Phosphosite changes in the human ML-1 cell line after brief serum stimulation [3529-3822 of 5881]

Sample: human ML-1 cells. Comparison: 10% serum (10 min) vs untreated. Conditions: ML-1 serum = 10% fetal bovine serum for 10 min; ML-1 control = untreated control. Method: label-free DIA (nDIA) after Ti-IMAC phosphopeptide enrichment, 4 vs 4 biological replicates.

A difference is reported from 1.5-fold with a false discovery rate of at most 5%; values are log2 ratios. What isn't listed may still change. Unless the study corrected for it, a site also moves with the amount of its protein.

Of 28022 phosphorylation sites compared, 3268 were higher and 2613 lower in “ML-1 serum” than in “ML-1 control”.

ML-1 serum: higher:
* IQGAP1 S1443, Ras GTPase-activating-like protein IQGAP1 [P46940]	+1.5, 4/4 agree
* TOM1 S160, Target of Myb1 membrane trafficking protein [O60784]	+1.5, 4/4 agree
* SEMA4B S789, Semaphorin-4B [Q9NPR2]	+1.5, 4/4 agree
* PPME1 S15, Protein phosphatase methylesterase 1 [Q9Y570]	+1.5, 4/4 agree
* CBX8 S332, Chromobox protein homolog 8 [Q9HC52]	+1.5, 4/4 agree
* GBF1 S1785, Golgi-specific brefeldin A-resistance guanine nucleotide exchange factor 1 [Q92538]	+1.5, 4/4 agree
* WNK1 S599, Serine/threonine-protein kinase WNK1 [Q9H4A3]	+1.5, 4/4 agree
* C2orf49 S193, Ashwin [Q9BVC5]	+1.5, 4/4 agree
* GANAB S916, Neutral alpha-glucosidase AB [Q14697]	+1.5, 4/4 agree
* ARHGAP29 S1185, Rho GTPase-activating protein 29 [Q52LW3]	+1.5, 4/4 agree
* HDAC5 S498, Histone deacetylase 5 [Q9UQL6]	+1.5, 4/4 agree
* ZNF280C S105, Zinc finger protein 280C [Q8ND82]	+1.5, 4/4 agree
* LRRC41 S276, Leucine-rich repeat-containing protein 41 [Q15345]	+1.5, 4/4 agree
* CENPE S2651, Centromere-associated protein E [Q02224]	+1.5, 4/4 agree
* PPM1G S527, Protein phosphatase 1G [O15355]	+1.5, 4/4 agree
* MEPCE S152, 7SK snRNA methylphosphate capping enzyme [Q7L2J0]	+1.5, 4/4 agree
* TACC2 S1562, Transforming acidic coiled-coil-containing protein 2 [O95359]	+1.5, 4/4 agree
* MAPK14 Y182, Mitogen-activated protein kinase 14 [Q16539]	+1.5, 4/4 agree
* DOCK9 S1258, Dedicator of cytokinesis protein 9 [Q9BZ29]	+1.5, 4/4 agree
* SHROOM3 S652, Protein Shroom3 [Q8TF72]	+1.5, 4/4 agree
* KMT2C S2068, Histone-lysine N-methyltransferase 2C [Q8NEZ4]	+1.5, 4/4 agree
* ITPRID2 S352, Protein ITPRID2 [P28290]	+1.5, 4/4 agree
* ZDHHC5 S704, Palmitoyltransferase ZDHHC5 [Q9C0B5]	+1.5, 4/4 agree
* ZHX3 S604, Zinc fingers and homeoboxes protein 3 [Q9H4I2]	+1.5, 4/4 agree
* INAVA S246, Innate immunity activator protein [Q3KP66]	+1.5, 4/4 agree
* PRDX6 T177, Peroxiredoxin-6 [P30041]	+1.5, 4/4 agree
* CABLES2 S105, CDK5 and ABL1 enzyme substrate 2 [Q9BTV7]	+1.5, 4/4 agree
* AFDN S1721, Afadin [P55196]	+1.5, 4/4 agree
* NHSL2 S759, NHS-like protein 2 [Q5HYW2]	+1.5, 4/4 agree
* PCNT S44, Pericentrin [O95613]	+1.5, 4/4 agree
* STK10 T952, Serine/threonine-protein kinase 10 [O94804]	+1.5, 4/4 agree
* LIMCH1 S299, LIM and calponin homology domains-containing protein 1 [Q9UPQ0]	+1.5, 4/4 agree
* CTNND2 S285, Catenin delta-2 [Q9UQB3]	+1.5, 4/4 agree
* MTX1 S9, Metaxin-1 [Q13505]	+1.5, 4/4 agree
* NHSL3 S96, NHS-like protein 3 [Q9P206]	+1.5, 4/4 agree
* TMEM238 S124, Transmembrane protein 238 [C9JI98]	+1.5, 4/4 agree
* TIAM1 S711, Rho guanine nucleotide exchange factor TIAM1 [Q13009]	+1.5, 4/4 agree
* GPRIN1 T877, G protein-regulated inducer of neurite outgrowth 1 [Q7Z2K8]	+1.5, 4/4 agree
* CELSR1 S2968, Cadherin EGF LAG seven-pass G-type receptor 1 [Q9NYQ6]	+1.5, 4/4 agree
* BAHD1 S121, Bromo adjacent homology domain-containing 1 protein [Q8TBE0]	+1.5, 4/4 agree
* ARHGEF11 T1462, Rho guanine nucleotide exchange factor 11 [O15085]	+1.5, 4/4 agree
* LIMD1 S240, LIM domain-containing protein 1 [Q9UGP4]	+1.5, 4/4 agree
* AUP1 S292, Lipid droplet-regulating VLDL assembly factor AUP1 [Q9Y679]	+1.5, 4/4 agree
* RELL1 S157, RELT-like protein 1 [Q8IUW5]	+1.5, 4/4 agree
* RELL1 S161, RELT-like protein 1 [Q8IUW5]	+1.5, 4/4 agree
* TOM1 T164, Target of Myb1 membrane trafficking protein [O60784]	+1.5, 4/4 agree
* TRIO S2631, Triple functional domain protein [O75962]	+1.5, 4/4 agree
* NHSL3 S31, NHS-like protein 3 [Q9P206]	+1.5, 4/4 agree
* KIAA1217 S1899, Sickle tail protein homolog [Q5T5P2]	+1.5, 4/4 agree
* MYCBP2 S2871, E3 ubiquitin-protein ligase MYCBP2 [O75592]	+1.5, 4/4 agree
* CIC S2203, Protein capicua homolog [Q96RK0]	+1.5, 4/4 agree
* PRR14 Y332, Proline-rich protein 14 [Q9BWN1]	+1.5, 4/4 agree
* FAAP100 S433, Fanconi anemia core complex-associated protein 100 [Q0VG06]	+1.5, 4/4 agree
* PHACTR4 S590, Phosphatase and actin regulator 4 [Q8IZ21]	+1.5, 4/4 agree
* ZZEF1 S1540, Zinc finger ZZ-type and EF-hand domain-containing protein 1 [O43149]	+1.5, 4/4 agree
* ZZEF1 S1537, Zinc finger ZZ-type and EF-hand domain-containing protein 1 [O43149]	+1.5, 4/4 agree
* UBQLN4 S270, Ubiquilin-4 [Q9NRR5]	+1.5, 4/4 agree
* ZFP36 S186, mRNA decay activator protein ZFP36 [P26651]	+1.5, 4/4 agree
* NUP50 S315, Nuclear pore complex protein Nup50 [Q9UKX7]	+1.5, 4/4 agree
* KIF3A S687, Kinesin-like protein KIF3A [Q9Y496]	+1.5, 4/4 agree
* PRKD2 S710, Serine/threonine-protein kinase D2 [Q9BZL6]	+1.5, 4/4 agree
* KANK2 S356, KN motif and ankyrin repeat domain-containing protein 2 [Q63ZY3]	+1.5, 4/4 agree
* ZNF652 S197, Zinc finger protein 652 [Q9Y2D9]	+1.5, 4/4 agree
* ATP10D T523, Phospholipid-transporting ATPase VD [Q9P241]	+1.5, 4/4 agree
* CAMSAP2 S1011, Calmodulin-regulated spectrin-associated protein 2 [Q08AD1]	+1.5, 4/4 agree
* PRDM2 S421, PR domain zinc finger protein 2 [Q13029]	+1.5, 4/4 agree
* RB1 S624, Retinoblastoma-associated protein [P06400]	+1.4, 4/4 agree
* NHSL3 S612, NHS-like protein 3 [Q9P206]	+1.4, 4/4 agree
* KALRN S1753, Kalirin [O60229]	+1.4, 4/4 agree
* MAP7D1 S442, MAP7 domain-containing protein 1 [Q3KQU3]	+1.4, 4/4 agree
* CASP2 S157, Caspase-2 [P42575]	+1.4, 4/4 agree
* SHC1 Y427, SHC-transforming protein 1 [P29353]	+1.4, 4/4 agree
* USP11 S452, Ubiquitin carboxyl-terminal hydrolase 11 [P51784]	+1.4, 4/4 agree
* CRTC3 S396, CREB-regulated transcription coactivator 3 [Q6UUV7]	+1.4, 4/4 agree
* AHNAK S1452, Neuroblast differentiation-associated protein AHNAK [Q09666]	+1.4, 4/4 agree
* NUP42 S317, Nucleoporin NUP42 [O15504]	+1.4, 4/4 agree
* FRS2 S327, Fibroblast growth factor receptor substrate 2 [Q8WU20]	+1.4, 4/4 agree
* DCAF10 S349, DDB1- and CUL4-associated factor 10 [Q5QP82]	+1.4, 4/4 agree
* MTMR6 S611, Phosphatidylinositol-3,5-bisphosphate 3-phosphatase MTMR6 [Q9Y217]	+1.4, 4/4 agree
* CHAMP1 S572, Chromosome alignment-maintaining phosphoprotein 1 [Q96JM3]	+1.4, 4/4 agree
* ALPK1 S721, Alpha-protein kinase 1 [Q96QP1]	+1.4, 4/4 agree
* DPF2 S142, Zinc finger protein ubi-d4 [Q92785]	+1.4, 4/4 agree
* RGL2 S409, Ral guanine nucleotide dissociation stimulator-like 2 [O15211]	+1.4, 4/4 agree
* RHBDF2 S239, Inactive rhomboid protein 2 [Q6PJF5]	+1.4, 4/4 agree
* EPRS1 S944, Bifunctional glutamate/proline--tRNA ligase [P07814]	+1.4, 4/4 agree
* KMT2C S1919, Histone-lysine N-methyltransferase 2C [Q8NEZ4]	+1.4, 4/4 agree
* AMFR S509, E3 ubiquitin-protein ligase AMFR [Q9UKV5]	+1.4, 4/4 agree
* ADAM17 T735, Disintegrin and metalloproteinase domain-containing protein 17 [P78536]	+1.4, 4/4 agree
* GIGYF1 S862, GRB10-interacting GYF protein 1 [O75420]	+1.4, 4/4 agree
* IQGAP2 S16, Ras GTPase-activating-like protein IQGAP2 [Q13576]	+1.4, 4/4 agree
* CEP131 S47, Centrosomal protein of 131 kDa [Q9UPN4]	+1.4, 4/4 agree
* RASD1 S210, Dexamethasone-induced Ras-related protein 1 [Q9Y272]	+1.4, 4/4 agree
* RAPGEF2 S1201, Rap guanine nucleotide exchange factor 2 [Q9Y4G8]	+1.4, 4/4 agree
* ZFYVE16 S635, Zinc finger FYVE domain-containing protein 16 [Q7Z3T8]	+1.4, 4/4 agree
* GIPC1 T252, PDZ domain-containing protein GIPC1 [O14908]	+1.4, 4/4 agree
* SYF2 S13, Pre-mRNA-splicing factor SYF2 [O95926]	+1.4, 4/4 agree
* MAP1A S1013, Microtubule-associated protein 1A [P78559]	+1.4, 4/4 agree
* VPS26B S327, Vacuolar protein sorting-associated protein 26B [Q4G0F5]	+1.4, 4/4 agree
* MAPKBP1 S1314, Mitogen-activated protein kinase-binding protein 1 [O60336]	+1.4, 4/4 agree
* AHNAK2 S4419, Protein AHNAK2 [Q8IVF2]	+1.4, 4/4 agree
* CEP131 S731, Centrosomal protein of 131 kDa [Q9UPN4]	+1.4, 4/4 agree
* GORASP2 T411, Golgi reassembly-stacking protein 2 [Q9H8Y8]	+1.4, 4/4 agree
* SENP7 S11, Sentrin-specific protease 7 [Q9BQF6]	+1.4, 4/4 agree
* RBBP8 S379, DNA endonuclease RBBP8 [Q99708]	+1.4, 4/4 agree
* ARHGEF40 S997, Rho guanine nucleotide exchange factor 40 [Q8TER5]	+1.4, 4/4 agree
* TFE3 S548, Transcription factor E3 [P19532]	+1.4, 4/4 agree
* SH2D4A S315, SH2 domain-containing protein 4A [Q9H788]	+1.4, 4/4 agree
* PAPOLG S525, Poly(A) polymerase gamma [Q9BWT3]	+1.4, 4/4 agree
* ZDHHC5 T659, Palmitoyltransferase ZDHHC5 [Q9C0B5]	+1.4, 4/4 agree
* NUMA1 S1969, Nuclear mitotic apparatus protein 1 [Q14980]	+1.4, 4/4 agree
* TCOF1 S107, Treacle protein [Q13428]	+1.4, 4/4 agree
* STXBP5 Y935, Syntaxin-binding protein 5 [Q5T5C0]	+1.4, 4/4 agree
* GGA3 S425, ADP-ribosylation factor-binding protein GGA3 [Q9NZ52]	+1.4, 4/4 agree
* FRMD8 S439, FERM domain-containing protein 8 [Q9BZ67]	+1.4, 4/4 agree
* LBH S63, Protein LBH [Q53QV2]	+1.4, 4/4 agree
* BCL9L S915, B-cell CLL/lymphoma 9-like protein [Q86UU0]	+1.4, 4/4 agree
* SLC2A13 S6, Proton myo-inositol cotransporter [Q96QE2]	+1.4, 4/4 agree
* DMXL1 S924, DmX-like protein 1 [Q9Y485]	+1.4, 4/4 agree
* IRS2 T713, Insulin receptor substrate 2 [Q9Y4H2]	+1.4, 4/4 agree
* NHSL3 S339, NHS-like protein 3 [Q9P206]	+1.4, 4/4 agree
* GIGYF2 S242, GRB10-interacting GYF protein 2 [Q6Y7W6]	+1.4, 4/4 agree
* NAV2 S1480, Neuron navigator 2 [Q8IVL1]	+1.4, 4/4 agree
* USP51 S356, Ubiquitin carboxyl-terminal hydrolase 51 [Q70EK9]	+1.4, 4/4 agree
* SH3KBP1 S410, SH3 domain-containing kinase-binding protein 1 [Q96B97]	+1.4, 4/4 agree
* PSD3 S770, PH and SEC7 domain-containing protein 3 [Q9NYI0]	+1.4, 4/4 agree
* XRCC4 S256, DNA repair protein XRCC4 [Q13426]	+1.4, 4/4 agree
* VPS26B T325, Vacuolar protein sorting-associated protein 26B [Q4G0F5]	+1.4, 4/4 agree
* HDLBP S904, Vigilin [Q00341]	+1.4, 4/4 agree
* AHNAK S4130 and/or S4594, Neuroblast differentiation-associated protein AHNAK [Q09666]	+1.4, 4/4 agree
* POM121 S184, Nuclear envelope pore membrane protein POM 121 [Q96HA1]	+1.4, 4/4 agree
* PPP1CA S325, Serine/threonine-protein phosphatase PP1-alpha catalytic subunit [P62136]	+1.4, 4/4 agree
* DENND4C S1325, DENN domain-containing protein 4C [Q5VZ89]	+1.4, 4/4 agree
* PPP2R5D T63, Serine/threonine-protein phosphatase 2A 56 kDa regulatory subunit delta isoform [Q14738]	+1.4, 4/4 agree
* RAB11FIP2 S388, Rab11 family-interacting protein 2 [Q7L804]	+1.4, 4/4 agree
* INPPL1 Y1135, Phosphatidylinositol 3,4,5-trisphosphate 5-phosphatase 2 [O15357]	+1.4, 4/4 agree
* DPYSL2 S570, Dihydropyrimidinase-related protein 2 [Q16555]	+1.4, 4/4 agree
* SHROOM3 S1219, Protein Shroom3 [Q8TF72]	+1.4, 4/4 agree
* STK10 T14, Serine/threonine-protein kinase 10 [O94804]	+1.4, 4/4 agree
* TRIM28 S501, Transcription intermediary factor 1-beta [Q13263]	+1.4, 4/4 agree
* MFF T138, Mitochondrial fission factor [Q9GZY8]	+1.4, 4/4 agree
* LUC7L3 S116, Luc7-like protein 3 [O95232]	+1.4, 4/4 agree
* GGA3 S559, ADP-ribosylation factor-binding protein GGA3 [Q9NZ52]	+1.4, 4/4 agree
* ADPRS T64, ADP-ribosylhydrolase ARH3 [Q9NX46]	+1.4, 4/4 agree
* HMGB2 S35, High mobility group protein B2 [P26583]	+1.4, 4/4 agree
* NCKAP5L S767, Nck-associated protein 5-like [Q9HCH0]	+1.4, 4/4 agree
* TANC1 S1855, Protein TANC1 [Q9C0D5]	+1.4, 4/4 agree
* PPP1R1C S72, Protein phosphatase 1 regulatory subunit 1C [Q8WVI7]	+1.4, 4/4 agree

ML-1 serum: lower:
* NSFL1C S272, NSFL1 cofactor p47 [Q9UNZ2]	-1.1, 4/4 agree
* PDE3A S293, cGMP-inhibited 3',5'-cyclic phosphodiesterase 3A [Q14432]	-1.1, 4/4 agree
* ANLN T320, Anillin [Q9NQW6]	-1.1, 4/4 agree
* CAST S297, Calpastatin [P20810]	-1.1, 4/4 agree
* PPP1R1C T34, Protein phosphatase 1 regulatory subunit 1C [Q8WVI7]	-1.1, 4/4 agree
* CREB3L2 S234, Cyclic AMP-responsive element-binding protein 3-like protein 2 [Q70SY1]	-1.1, 4/4 agree
* STIM1 S608, Stromal interaction molecule 1 [Q13586]	-1.1, 4/4 agree
* AHNAK S5620, Neuroblast differentiation-associated protein AHNAK [Q09666]	-1.1, 4/4 agree
* PIAS1 S485, E3 SUMO-protein ligase PIAS1 [O75925]	-1.1, 4/4 agree
* GIGYF2 S1284, GRB10-interacting GYF protein 2 [Q6Y7W6]	-1.1, 4/4 agree
* RTKN Y450, Rhotekin [Q9BST9]	-1.1, 4/4 agree
* NES S311, Nestin [P48681]	-1.1, 4/4 agree
* NES T315, Nestin [P48681]	-1.1, 4/4 agree
* RASAL2 S89, Ras GTPase-activating protein nGAP [Q9UJF2]	-1.1, 4/4 agree
* SART3 S769, Spliceosome associated factor 3, U4/U6 recycling protein [Q15020]	-1.1, 4/4 agree
* ARHGDIA S148, Rho GDP-dissociation inhibitor 1 [P52565]	-1.1, 4/4 agree
* SASH1 S721, SAM and SH3 domain-containing protein 1 [O94885]	-1.1, 4/4 agree
* CTNND1 S899, Catenin delta-1 [O60716]	-1.1, 4/4 agree
* N4BP2 S832, NEDD4-binding protein 2 [Q86UW6]	-1.1, 4/4 agree
* TJP2 S590, Tight junction protein 2 [Q9UDY2]	-1.1, 4/4 agree
* ZNF687 S266, Zinc finger protein 687 [Q8N1G0]	-1.1, 4/4 agree
* ARHGEF7 S176, Rho guanine nucleotide exchange factor 7 [Q14155]	-1.1, 4/4 agree
* MAGI3 S676, Membrane-associated guanylate kinase, WW and PDZ domain-containing protein 3 [Q5TCQ9]	-1.1, 4/4 agree
* PCDH7 S1000, Protocadherin-7 [O60245]	-1.1, 4/4 agree
* LRPPRC S539, Leucine-rich PPR motif-containing protein, mitochondrial [P42704]	-1.1, 4/4 agree
* USP31 S914, Ubiquitin carboxyl-terminal hydrolase 31 [Q70CQ4]	-1.1, 4/4 agree
* DLG5 S1000, Disks large homolog 5 [Q8TDM6]	-1.1, 4/4 agree
* CAMK2G T369, Calcium/calmodulin-dependent protein kinase type II subunit gamma [Q13555]	-1.1, 4/4 agree
* RASSF7 S232, Ras association domain-containing protein 7 [Q02833]	-1.1, 4/4 agree
* IQCE S582, IQ domain-containing protein E [Q6IPM2]	-1.1, 4/4 agree
* ANKS1A S624, Ankyrin repeat and SAM domain-containing protein 1A [Q92625]	-1.1, 4/4 agree
* PHLDA2 S144, Pleckstrin homology-like domain family A member 2 [Q53GA4]	-1.1, 4/4 agree
* CEP170 S1165, Centrosomal protein of 170 kDa [Q5SW79]	-1.1, 4/4 agree
* SCRIB S37, Protein scribble homolog [Q14160]	-1.1, 4/4 agree
* TNK2 S102, Activated CDC42 kinase 1 [Q07912]	-1.1, 4/4 agree
* AHNAK2 S3482, Protein AHNAK2 [Q8IVF2]	-1.1, 4/4 agree
* AHNAK2 S1997, Protein AHNAK2 [Q8IVF2]	-1.1, 4/4 agree
* MBD5 S264, Methyl-CpG-binding domain protein 5 [Q9P267]	-1.1, 4/4 agree
* PARD3 S889, Partitioning defective 3 homolog [Q8TEW0]	-1.1, 4/4 agree
* RAB11FIP5 S286, Rab11 family-interacting protein 5 [Q9BXF6]	-1.1, 4/4 agree
* PDIA6 S129, Protein disulfide-isomerase A6 [Q15084]	-1.1, 4/4 agree
* CTTN S322, Src substrate cortactin [Q14247]	-1.1, 4/4 agree
* EVI2A T216, Protein EVI2A [P22794]	-1.1, 4/4 agree
* CDC42EP1 S190, Cdc42 effector protein 1 [Q00587]	-1.1, 4/4 agree
* TBL2 S340, Transducin beta-like protein 2 [Q9Y4P3]	-1.1, 4/4 agree
* EIF2AK2 S456, Interferon-induced, double-stranded RNA-activated protein kinase [P19525]	-1.1, 4/4 agree
* RACGAP1 T342, Rac GTPase-activating protein 1 [Q9H0H5]	-1.1, 4/4 agree
* CTNND1 S269, Catenin delta-1 [O60716]	-1.1, 4/4 agree
* TOB1 S205, Protein Tob1 [P50616]	-1.1, 4/4 agree
* MAPK6 S452, Mitogen-activated protein kinase 6 [Q16659]	-1.1, 4/4 agree
* CCDC88A S1675, Girdin [Q3V6T2]	-1.1, 4/4 agree
* HTT S432, Huntingtin [P42858]	-1.1, 4/4 agree
* AFAP1L2 S767, Actin filament-associated protein 1-like 2 [Q8N4X5]	-1.1, 4/4 agree
* KMT2D S1180, Histone-lysine N-methyltransferase 2D [O14686]	-1.1, 4/4 agree
* CTTNBP2 S1505, Cortactin-binding protein 2 [Q8WZ74]	-1.1, 4/4 agree
* SHROOM2 S847, Protein Shroom2 [Q13796]	-1.1, 4/4 agree
* PRUNE2 S1789, Protein prune homolog 2 [Q8WUY3]	-1.1, 4/4 agree
* CAMSAP1 S1427, Calmodulin-regulated spectrin-associated protein 1 [Q5T5Y3]	-1.1, 4/4 agree
* ICE1 T1642, Little elongation complex subunit 1 [Q9Y2F5]	-1.1, 4/4 agree
* DSP S2849, Desmoplakin [P15924]	-1.1, 4/4 agree
* TICRR S820, Treslin [Q7Z2Z1]	-1.1, 4/4 agree
* PPFIA1 S668, Liprin-alpha-1 [Q13136]	-1.1, 4/4 agree
* ARHGAP17 T628, Rho GTPase-activating protein 17 [Q68EM7]	-1.1, 4/4 agree
* MLPH S266, Melanophilin [Q9BV36]	-1.1, 4/4 agree
* CERT1 S135, Ceramide transfer protein [Q9Y5P4]	-1.1, 4/4 agree
* CTNND1 S920, Catenin delta-1 [O60716]	-1.1, 4/4 agree
* MYO18A S145, Unconventional myosin-XVIIIa [Q92614]	-1.1, 4/4 agree
* BMP2K S1029, BMP-2-inducible protein kinase [Q9NSY1]	-1.1, 4/4 agree
* RPS6KC1 S209, Ribosomal protein S6 kinase delta-1 [Q96S38]	-1.0, 4/4 agree
* ATP11C S1116, Phospholipid-transporting ATPase IG [Q8NB49]	-1.0, 4/4 agree
* DNMT3A S105, DNA (cytosine-5)-methyltransferase 3A [Q9Y6K1]	-1.0, 4/4 agree
* FAM114A2 S146, Protein FAM114A2 [Q9NRY5]	-1.0, 4/4 agree
* SH3PXD2A S651, SH3 and PX domain-containing protein 2A [Q5TCZ1]	-1.0, 4/4 agree
* ZNF358 S146, Zinc finger protein 358 [Q9NW07]	-1.0, 4/4 agree
* MASTL S453, Serine/threonine-protein kinase greatwall [Q96GX5]	-1.0, 4/4 agree
* RASL11A S217, Ras-like protein family member 11A [Q6T310]	-1.0, 4/4 agree
* TRIP12 S997, E3 ubiquitin-protein ligase TRIP12 [Q14669]	-1.0, 4/4 agree
* ARAF S186, Serine/threonine-protein kinase A-Raf [P10398]	-1.0, 4/4 agree
* EHBP1 T694, EH domain-binding protein 1 [Q8NDI1]	-1.0, 4/4 agree
* TOGARAM1 S762, TOG array regulator of axonemal microtubules protein 1 [Q9Y4F4]	-1.0, 4/4 agree
* ARHGAP29 S930, Rho GTPase-activating protein 29 [Q52LW3]	-1.0, 4/4 agree
* DCTN2 T198, Dynactin subunit 2 [Q13561]	-1.0, 4/4 agree
* ADD1 S465, Alpha-adducin [P35611]	-1.0, 4/4 agree
* INCENP T239, Inner centromere protein [Q9NQS7]	-1.0, 4/4 agree
* EFCAB14 S17, EF-hand calcium-binding domain-containing protein 14 [O75071]	-1.0, 4/4 agree
* LRRFIP1 S116, Leucine-rich repeat flightless-interacting protein 1 [Q32MZ4]	-1.0, 4/4 agree
* TFE3 S556, Transcription factor E3 [P19532]	-1.0, 4/4 agree
* MATR3 S533, Matrin-3 [P43243]	-1.0, 4/4 agree
* PSMA8 S209, Proteasome subunit alpha-type 8 [Q8TAA3]	-1.0, 4/4 agree
* ZDHHC5 S684, Palmitoyltransferase ZDHHC5 [Q9C0B5]	-1.0, 4/4 agree
* FLNC S2598, Filamin-C [Q14315]	-1.0, 4/4 agree
* RBM15 S212, RNA-binding protein 15 [Q96T37]	-1.0, 4/4 agree
* SIK1B S435 [A0A0B4J2F2]	-1.0, 4/4 agree
* ITGB5 S770, Integrin beta-5 [P18084]	-1.0, 4/4 agree
* FARP2 S428, FERM, ARHGEF and pleckstrin domain-containing protein 2 [O94887]	-1.0, 4/4 agree
* NFKB2 T682, Nuclear factor NF-kappa-B p100 subunit [Q00653]	-1.0, 4/4 agree
* NFATC2 S856, Nuclear factor of activated T-cells, cytoplasmic 2 [Q13469]	-1.0, 4/4 agree
* INO80D S232, INO80 complex subunit D [Q53TQ3]	-1.0, 4/4 agree
* UNC45A T8, Protein unc-45 homolog A [Q9H3U1]	-1.0, 4/4 agree
* HYCC1 S453, Hyccin [Q9BYI3]	-1.0, 4/4 agree
* VTI1B S138, Vesicle transport through interaction with t-SNAREs homolog 1B [Q9UEU0]	-1.0, 4/4 agree
* NAV1 S199, Neuron navigator 1 [Q8NEY1]	-1.0, 4/4 agree
* MYO9B S1331, Unconventional myosin-IXb [Q13459]	-1.0, 4/4 agree
* NHSL3 S286, NHS-like protein 3 [Q9P206]	-1.0, 4/4 agree
* AGPS S589, Alkyldihydroxyacetonephosphate synthase, peroxisomal [O00116]	-1.0, 4/4 agree
* PRP4K S366, Serine/threonine-protein kinase PRP4 homolog [Q13523]	-1.0, 4/4 agree
* PRP4K S368, Serine/threonine-protein kinase PRP4 homolog [Q13523]	-1.0, 4/4 agree
* SNX14 S487, Sorting nexin-14 [Q9Y5W7]	-1.0, 4/4 agree
* WDR47 S292, WD repeat-containing protein 47 [O94967]	-1.0, 4/4 agree
* TNKS1BP1 S1158, 182 kDa tankyrase-1-binding protein [Q9C0C2]	-1.0, 4/4 agree
* MYH9 S841, Myosin-9 [P35579]	-1.0, 4/4 agree
* GAPDH S241, Glyceraldehyde-3-phosphate dehydrogenase [P04406]	-1.0, 4/4 agree
* PPP1R35 S47, Protein phosphatase 1 regulatory subunit 35 [Q8TAP8]	-1.0, 4/4 agree
* PRR14 T451, Proline-rich protein 14 [Q9BWN1]	-1.0, 4/4 agree
* PWWP3A S540, PWWP domain-containing DNA repair factor 3A [Q2TAK8]	-1.0, 4/4 agree
* USP15 T226, Ubiquitin carboxyl-terminal hydrolase 15 [Q9Y4E8]	-1.0, 4/4 agree
* GAB1 S381, GRB2-associated-binding protein 1 [Q13480]	-1.0, 4/4 agree
* PAAT S424, ATPase PAAT [Q9H8K7]	-1.0, 4/4 agree
* PSMA3 S16, Proteasome subunit alpha type-3 [P25788]	-1.0, 4/4 agree
* EIF4E T11, Eukaryotic translation initiation factor 4E [P06730]	-1.0, 4/4 agree
* TJP1 T354, Tight junction protein 1 [Q07157]	-1.0, 4/4 agree
* ACTMAP S316, Actin maturation protease [Q5BKX5]	-1.0, 4/4 agree
* TNKS1BP1 S494, 182 kDa tankyrase-1-binding protein [Q9C0C2]	-1.0, 4/4 agree
* DPYSL2 S542, Dihydropyrimidinase-related protein 2 [Q16555]	-1.0, 4/4 agree
* DNMBP S684, Dynamin-binding protein [Q6XZF7]	-1.0, 4/4 agree
* PLCG1 S1263, 1-phosphatidylinositol 4,5-bisphosphate phosphodiesterase gamma-1 [P19174]	-1.0, 4/4 agree
* SEPTIN9 S89, Septin-9 [Q9UHD8]	-1.0, 4/4 agree
* ARHGAP21 S682, Rho GTPase-activating protein 21 [Q5T5U3]	-1.0, 4/4 agree
* CLIP1 T182, CAP-Gly domain-containing linker protein 1 [P30622]	-1.0, 4/4 agree
* METTL16 S329, RNA N(6)-adenosine-methyltransferase METTL16 [Q86W50]	-1.0, 4/4 agree
* CEP192 S2110, Centrosomal protein of 192 kDa [Q8TEP8]	-1.0, 4/4 agree
* LIMK1 S497, LIM domain kinase 1 [P53667]	-1.0, 4/4 agree
* CCNL1 S338, Cyclin-L1 [Q9UK58]	-1.0, 4/4 agree
* KIF16B S575, Kinesin-like protein KIF16B [Q96L93]	-1.0, 4/4 agree
* CRACDL S92, CRACD-like protein [Q6NV74]	-1.0, 4/4 agree
* PLPP7 S62, Inactive phospholipid phosphatase 7 [Q8NBV4]	-1.0, 4/4 agree
* CAMK2G T287, Calcium/calmodulin-dependent protein kinase type II subunit gamma [Q13555]	-1.0, 4/4 agree
* ULK1 S544, Serine/threonine-protein kinase ULK1 [O75385]	-1.0, 4/4 agree
* NRG1 S403, Pro-neuregulin-1, membrane-bound isoform [Q02297]	-1.0, 4/4 agree
* NR3C1 S69, Glucocorticoid receptor [P04150]	-1.0, 4/4 agree
* SPEG S853, Striated muscle preferentially expressed protein kinase [Q15772]	-1.0, 4/4 agree
* AFDN S1083, Afadin [P55196]	-1.0, 4/4 agree
* AMOTL1 S720, Angiomotin-like protein 1 [Q8IY63]	-1.0, 4/4 agree
* SMARCA2 S698, SWI/SNF-related matrix-associated actin-dependent regulator of chromatin subfamily A member 2 [P51531]	-1.0, 4/4 agree
* TJP1 T1567, Tight junction protein 1 [Q07157]	-1.0, 4/4 agree
* KDM5C S1359, Lysine-specific demethylase 5C [P41229]	-1.0, 4/4 agree
* PITPNM1 S300, Membrane-associated phosphatidylinositol transfer protein 1 [O00562]	-1.0, 4/4 agree